psmc2 26S protease regulatory subunit 7 in Salmo salar

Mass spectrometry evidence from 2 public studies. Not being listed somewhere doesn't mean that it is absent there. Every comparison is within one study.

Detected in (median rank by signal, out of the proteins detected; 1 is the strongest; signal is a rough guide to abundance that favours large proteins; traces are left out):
pituitary gland: rank 230 of 9400 (1 study)
telencephalon: rank 360 of 9700 (1 study)
medulla oblongata: rank 470 of 9100 (1 study)
cerebellum: rank 480 of 9300 (1 study)
optic tectum: rank 480 of 9400 (1 study)
skin mucus: rank 490 of 860 (1 study)